Rtn2 Reticulon-2 in Mus musculus [O70622]

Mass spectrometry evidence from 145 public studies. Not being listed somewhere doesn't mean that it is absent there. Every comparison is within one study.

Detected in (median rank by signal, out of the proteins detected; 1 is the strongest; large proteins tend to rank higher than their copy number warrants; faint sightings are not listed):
quadriceps muscle | rank 72 of 3100 (3 studies, 65 to 160)
rectus femoris muscle | rank 70 of 2700 (1 study)
triceps brachii muscle | rank 68 of 2000 (1 study)
gastrocnemius muscle | rank 98 of 2300 (8 studies, middle half 76 to 130)
tibialis anterior muscle | rank 120 of 1900 (4 studies, 52 to 320)
skeletal muscle fibers | rank 110 of 1500 (3 studies, 100 to 230)
skeletal muscle | rank 200 of 2800 (17 studies, middle half 84 to 290)
soleus muscle | rank 220 of 2700 (9 studies, middle half 170 to 260)
muscle | rank 290 of 3500 (3 studies, 150 to 800)
extensor digitorum longus muscle | rank 350 of 3400 (2 studies, 130 to 570)
heart infarct border zone | rank 430 of 2900 (1 study)
C2C12 myotubes | rank 550 of 3700 (4 studies, 79 to 1600)
cardiomyocytes | rank 420 of 1600 (4 studies, 360 to 3600)
left ventricle | rank 780 of 4700 (6 studies, 440 to 1000)
right ventricle | rank 860 of 4800 (4 studies, 410 to 980)
subcutaneous adipose tissue | rank 1000 of 6200 (2 studies, 290 to 1800)
left atrium | rank 1000 of 5300 (2 studies)
heart | rank 830 of 3500 (32 studies, middle half 520 to 1300)
muscle stem cells | rank 1100 of 5900 (2 studies, 960 to 1300)
heart left ventricle | rank 840 of 2900 (7 studies, 480 to 1900)
right atrium | rank 1200 of 5500 (2 studies, 1100 to 1300)
superior mesenteric artery | rank 790 of 2400 (1 study)
flexor digitorum brevis muscle | rank 870 of 1700 (1 study)
gonadal white adipocytes | rank 1900 of 7600 (1 study)
forepaw | rank 1300 of 3500 (1 study)
back skin | rank 1400 of 3600 (1 study)
primary myoblasts | rank 1700 of 5000 (2 studies, 1400 to 2100)
thoracic aorta | rank 2300 of 7900 (1 study)
diaphragm | rank 2100 of 6100 (1 study)
brown adipose tissue | rank 1600 of 3300 (9 studies, middle half 1300 to 1700)
ear dermis | rank 1200 of 2000 (1 study)
sciatic nerve | rank 2300 of 6700 (2 studies, 1900 to 2700)
visceral adipose tissue | rank 2300 of 6400 (2 studies, 1900 to 2700)
cardiac outflow tract | rank 2600 of 6200 (1 study)
epididymal white adipose tissue | rank 2700 of 6700 (2 studies, 2700 to 2800)
bone marrow | rank 3100 of 7600 (2 studies, 2500 to 3600)
subcutaneous white adipose tissue | rank 2800 of 6100 (3 studies, 2000 to 2900)
aorta | rank 2600 of 4800 (1 study)
gonadal adipose tissue | rank 3400 of 6400 (1 study)
lung | rank 3600 of 7000 (5 studies, 1700 to 4700)
dorsal root ganglion | rank 3900 of 7500 (2 studies, 1900 to 5800)
lung fibroblasts | rank 3800 of 7100 (1 study)
adipose tissue | rank 3700 of 6500 (1 study)
hippocampal neurons | rank 4100 of 8000 (1 study)
cerebral cortex | rank 4100 of 6800 (2 studies, 3900 to 4400)
colon | rank 4300 of 7000 (2 studies, 2500 to 6000)
retina | rank 4100 of 6100 (2 studies, 2800 to 5400)
primary neurons | rank 5000 of 9200 (1 study)
hippocampus | rank 4400 of 6800 (3 studies, 2300 to 5100)
cortex | rank 4400 of 6700 (1 study)
hypothalamus | rank 4500 of 6700 (2 studies, 4300 to 4700)
mammary xenograft tumor (Homo sapiens with Mus musculus) | rank 4900 of 8100 (1 study)
stomach | rank 4600 of 7100 (1 study)
large intestine | rank 4800 of 7300 (1 study)
brain | rank 5600 of 8700 (2 studies, 5200 to 6000)

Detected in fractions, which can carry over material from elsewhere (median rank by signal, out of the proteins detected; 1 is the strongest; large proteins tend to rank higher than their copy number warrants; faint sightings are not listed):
skeletal muscle, soluble fraction | rank 52 of 3100 (1 study)
skeletal muscle, myofibrillar fraction | rank 100 of 1100 (1 study)
skeletal muscle, insoluble fraction | rank 140 of 1800 (1 study)
gastrocnemius muscle, soluble fraction | rank 370 of 4300 (1 study)
heart, membranes | rank 360 of 2700 (1 study)
skeletal muscle, integral membranes | rank 240 of 1100 (1 study)
skeletal muscle, cytosol | rank 390 of 1500 (1 study)
gonadal white adipocytes, culture medium | rank 1200 of 6900 (1 study)
heart left ventricle, soluble fraction | rank 1600 of 5500 (1 study)
bone marrow, membranes | rank 2400 of 8500 (1 study)

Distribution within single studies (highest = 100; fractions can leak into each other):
skeletal muscle 100, heart 7, subcutaneous white adipose tissue 3, lung 3, down to spleen 1
paw skin 100, sciatic nerve 79, dorsal spinal cord 11, dorsal root ganglion 5

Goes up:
adipocyte-derived extracellular vesicles from epididymal white adipose tissue of male C57BL/6J mice, isolated by size-exclusion chromatography | obese vs lean mice, SEC-isolated AdEVs | 9.1x (n=4)
C2C12 mouse myoblast cells | Zbed6 knockout vs wild type | 2.4x
CD8+ T cells from wild-type mice | Foxk1 knockout vs wild type, CD3/CD28 stimulation for 24 h | 4x (n=4)
primary myoblasts isolated from mouse gastrocnemius muscle and expanded in culture | ERK inhibitor (24 h) vs DMSO | 2.3x (n=3)
visceral white adipose tissue of adult male C57BL/6 mice | high-fat diet in low responders vs control diet | 3.2x (n=6)

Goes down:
membrane fraction of bone marrow cells from INR leukemic mice cultured ex vivo | methyl beta-cyclodextrin (24 h) vs vehicle | 1.9x (n=3)
epididymal visceral white adipose tissue of mice | 8 weeks high-fat diet vs 8 weeks regular chow | 10x (n=5)
epididymal visceral white adipose tissue of mice | 4 weeks high-fat diet then 4 weeks chow vs 8 weeks regular chow | 11x (n=5)
forepaws of mice | RDEB vs wild type, 10 weeks old | 2.9x (n=3)
gastrocnemius muscle of adult male mice | COX10 knockout vs wild type | 2.3x (n=3)
medium conditioned for 24 h by gonadal white adipose tissue adipocytes from high-fat-diet-fed mice | medium from Atg7 knockout adipocytes vs medium from wild type adipocytes, both on high-fat diet | 5.6x (n=4)
hearts of 26-day-old Bud23 fl/fl mice | Bud23 knockout (Mck-Cre) vs Cre-negative littermate control | 3.1x (n=3)
heart tissue of mice | heterozygous Chchd10 mutant knock-in vs wild type | 2.4x (n=4)
hearts of mice | AAV wild-type Rbm20 vs PBS, in wild-type mice | 1.5x (n=4)
hearts of mice | Rbm20-R636Q homozygous (DCM) vs wild type, both given PBS | 1.5x (n=4)
left ventricle heart tissue of mice | alpha-MHC R719W HCM model vs wild type | 2x (n=5)
left ventricle of adult mice | α-MHC 719/+ HCM model vs wild type | 2x (n=5)
right ventricle of mice | Pkp2 conditional knockout vs control | 1.5x (n=5)
right ventricle of adult mice | chronic hypoxia added to high-fat diet and L-NAME vs high-fat diet and L-NAME alone | 1.6x (n=5)
superior mesenteric artery of 14-week-old mice | smooth muscle-specific LRP1 knockout vs wild type | 3.3x (n=4)

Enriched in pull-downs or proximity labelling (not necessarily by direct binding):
primary hippocampal neurons from wild-type neonatal mice cultured to DIV12, biotinylated by antibody-guided proximity labeling | anti-IgLON5 antibody-induced IgLON5 cluster proximity labeling vs control IgG labeling | 2.5x (n=4)

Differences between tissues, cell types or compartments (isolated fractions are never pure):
heart tissue of mice | right atrium vs right ventricle | 1.8x lower (n=3)
myosin-heavy-chain-immunolabeled, laser-microdissected skeletal muscle fibers from soleus and tibialis anterior of wild-type mice | type IIb vs type I fibers | 2.1x higher (n=15)
myosin-heavy-chain-immunolabeled, laser-microdissected skeletal muscle fibers from soleus and tibialis anterior of wild-type mice | type IIx vs type I fibers | 1.6x higher (n=13)

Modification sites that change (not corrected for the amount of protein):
K467 ubiquitylation (GlyGly on lysine) (O70622): tibialis anterior muscle of adult C57BL/6 mice electroporated with plasmid | MuRF1 overexpression vs empty vector control | 1.8x lower (n=4)